== Mus musculus PTB domain-containing engulfment adapter protein 1 (Gulp1) ==

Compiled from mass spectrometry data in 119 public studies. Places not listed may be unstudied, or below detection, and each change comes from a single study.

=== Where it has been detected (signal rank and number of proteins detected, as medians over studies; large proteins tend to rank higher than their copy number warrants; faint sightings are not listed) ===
dentate gyrus	#350 of 4700 (1 study)
calvarial osteoblasts	#480 of 4800 (1 study)
podocytes	#1000 of 7400 (1 study)
glomerulus	#1100 of 6300 (3 studies, 600 to 3700)
tenocytes	#1200 of 6200 (1 study)
pericytes	#1100 of 5000 (1 study)
sciatic nerve	#1500 of 5500 (6 studies, 760 to 2100)
thoracic aorta	#1900 of 7900 (1 study)
cancer-associated fibroblasts	#1800 of 5500 (1 study)
B16-F10 cells	#2100 of 7400 (1 study)
B16 cells	#1900 of 5600 (1 study)
MEF cells	#1800 of 5100 (1 study)
lung	#2100 of 6300 (13 studies, middle half 1800 to 2900)
glomeruli	#2600 of 9700 (1 study)
embryonic fibroblasts	#2200 of 6400 (18 studies, middle half 2000 to 2600)
fibroblasts	#2200 of 6400 (2 studies, 1400 to 3100)
subcutaneous adipose tissue	#2700 of 8700 (1 study)
superior mesenteric artery	#1500 of 2400 (1 study)
lens fiber cells	#1500 of 2300 (1 study)
tendon	#1700 of 3000 (2 studies, 1200 to 2300)
brain endothelial cells	#2600 of 6400 (2 studies, 2300 to 2800)
mesangial cells	#1900 of 3500 (1 study)
kidney glomerulus	#3100 of 8800 (1 study)
skin fibroblasts	#2600 of 5400 (1 study)
NCU10K cells	#2100 of 3600 (1 study)
aorta	#2400 of 4400 (3 studies, 2100 to 2400)
peripheral nerve	#1900 of 2900 (1 study)
subcutaneous white adipose tissue	#3000 of 7100 (2 studies, 2700 to 3400)
gonadal adipose tissue	#2900 of 6400 (1 study)
dorsal root ganglion	#3400 of 8800 (2 studies, 3100 to 3700)
lung neutrophils	#2300 of 3800 (1 study)
astrocytes	#3100 of 6800 (2 studies, 2900 to 3200)
visceral adipose tissue	#3500 of 8700 (1 study)
kidney medullary cells	#2500 of 4200 (1 study)
adipose tissue	#3200 of 6500 (1 study)
stomach	#3500 of 7700 (3 studies, 3200 to 4500)
neural retina	#3000 of 5300 (1 study)
kidney	#3500 of 7400 (3 studies, 3400 to 4700)
spinal cord stem cell cultures	#2900 of 4900 (1 study)
C2C12 cells	#3200 of 6100 (2 studies, 3000 to 3400)
epididymal white adipose tissue	#3200 of 5500 (4 studies, 3100 to 3800)
lung fibroblasts	#3600 of 7100 (1 study)
retina	#3400 of 6000 (4 studies, 1100 to 5200)
cortical neurons	#3700 of 6900 (1 study)
brown adipose tissue	#3600 of 6300 (2 studies, 2400 to 4700)
ovary	#4000 of 7900 (1 study)
heart	#3600 of 6000 (2 studies, 2500 to 4700)
cardiac outflow tract	#3700 of 6200 (1 study)
large intestine	#4000 of 7300 (1 study)
somites	#4100 of 7500 (1 study)
NIH-3T3 cells	#3700 of 5700 (1 study)
cortical astrocytes	#4100 of 6500 (1 study)
spinal cord neural stem cells	#3700 of 5400 (1 study)
head	#3800 of 5800 (1 study)
anterior presomitic mesoderm	#4400 of 7500 (1 study)
skeletal muscle	#4400 of 7500 (2 studies, 3600 to 5300)
forebrain	#4400 of 7600 (1 study)
brain	#4800 of 8300 (5 studies, 1800 to 6500)
spleen	#4600 of 7800 (6 studies, 2500 to 5300)
neural stem cells	#4200 of 6200 (2 studies, 2400 to 6000)
liver	#4300 of 6500 (1 study)
posterior presomitic mesoderm	#4700 of 7400 (1 study)
round spermatids	#4700 of 7000 (1 study)
colon	#5500 of 9400 (2 studies, 4800 to 6200)
intestine	#5000 of 7800 (2 studies, 4800 to 5300)
cultured microglia	#4900 of 7000 (1 study)
embryo head	#5000 of 7400 (1 study)
thalamus	#6000 of 8800 (1 study)

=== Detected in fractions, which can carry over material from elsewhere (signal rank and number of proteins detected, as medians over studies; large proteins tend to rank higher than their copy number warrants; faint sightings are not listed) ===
brain microvessels, microvascular fragments	#1700 of 9100 (1 study)
C2C12 cells, nucleus	#1500 of 5800 (1 study)
lung, nuclear extract	#2100 of 7400 (1 study)

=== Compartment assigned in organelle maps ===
endoplasmic reticulum and golgi apparatus (UniProt gives cytoplasm)	E14TG2a cells

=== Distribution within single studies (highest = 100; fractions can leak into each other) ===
lung 100, subcutaneous white adipose tissue 59, gonadal adipose tissue 49, spleen 48, down to brain 15
sciatic nerve 100, dorsal root ganglion 11, dorsal spinal cord 3
fractions of neural stem cells: nucleus 100, whole 42, cytosol 32

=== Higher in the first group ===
C2C12 mouse myoblast cells; Zbed6 knockout vs wild type: 2×
mouse embryonic stem cell-derived gastruloids; 96 h vs 0 h: 2.4× (n=3)
mouse embryonic stem cell-derived gastruloids; 120 h vs 0 h: 3.3× (n=3)
left ventricle of male C57BL/6J mice; old (20 months) vs young (3 months): 1.5× (n=5)
quiescent primary lung fibroblasts from mice, grown to confluence in culture; 32 °C vs 37 °C, both in 350 mOsm/l medium: 1.3× (n=2)

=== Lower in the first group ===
single pre-implantation mouse embryos; FOXO inhibitor vs none, both under mTOR inhibitor for 5 days: 1.8× (n=4)
decellularized extracellular matrix of colon from mice; DSS colitis day 10 vs healthy: 1.6× (n=5)
mouse embryonic fibroblasts and early iPSC colonies during reprogramming with Yamanaka factors; day 3 vs day 0 of reprogramming, wild-type: 2.6× (n=3)
mouse embryonic fibroblasts and early iPSC colonies during reprogramming with Yamanaka factors; day 3 vs day 0 of reprogramming, CYLD-deficient: 1.8× (n=3)
inguinal white adipose tissue of adult male C57BL/6J mice; high-fat diet-induced obesity vs chow-fed control: 2.2× (n=5)
kidney of C57BL/6J mice; 4 weeks vs 1 week of age: 1.9× (n=10)
liver of mice; CDAHFD vs regular chow: 1.9× (n=6)
peptidisc membrane protein library from liver of mice; high-fat diet with ethanol in drinking water vs untreated: 1.8× (n=3)
matrix vesicles isolated from extracellular matrix of MC3T3-E1 mouse osteoblast cultures; day 21 vs day 7 of osteogenic differentiation: 1.4× (n=3)
mouse embryonic fibroblast (MEF) cells; osmotic stress (sucrose 450 mosm/L, 24 h) vs control medium, both mock transfected: 1.6× (n=5)
mouse embryonic fibroblast (MEF) cells; osmotic stress (sucrose 450 mosm/L, 24 h) vs control medium, both Bpgm knockdown: 2× (n=5)
allograft tumors of mouse melanoma cells grown in C57BL/6 mice; Ndufs4 knockout vs non-targeting control: 1.4× (n=4)
superior mesenteric artery of 14-week-old mice; smooth muscle-specific LRP1 knockout vs wild type: 1.6× (n=4)

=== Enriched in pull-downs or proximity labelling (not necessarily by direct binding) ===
immunoprecipitates from brain hemispheres of newborn (P0) mice; anti-MYT1L pull-down vs IgG control, in wild-type mice: quantified only in WT MYT1L IP (n=3)
immunoprecipitates from brain hemispheres of newborn (P0) mice; anti-MYT1L pull-down vs IgG control, in heterozygous Myt1l mutant mice: quantified only in HET MYT1L IP (n=3)
immunoprecipitates from brain hemispheres of newborn (P0) mice; anti-MYT1L pull-down vs IgG control, in homozygous Myt1l mutant mice: quantified only in HOM MYT1L IP (n=3)
anti-AP-2 alpha and control IgG immunoprecipitates from cerebellum of 8-week-old wild-type mice; AP-2 alpha immunoprecipitation vs control IgG immunoprecipitation: quantified only in AP-2 alpha IP (n=4)

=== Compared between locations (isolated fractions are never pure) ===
Mus musculus; isolated brain endothelial cells vs full brain tissue: 6.1× higher (n=4)
Mus musculus; dorsal spinal cord vs dorsal root ganglia: 3.2× lower (n=6)
Mus musculus membranes; lung vs liver: quantified only in Liver untreated (n=3)
Mus musculus nuclear extract; lung vs liver, ZT7: quantified only in Lung ZT7 (n=3)
mouse neural stem cells; nucleus vs whole cell input: 2.1× higher (n=4)
mouse neural stem cells; nucleus vs cytosol: 2.5× higher (n=4)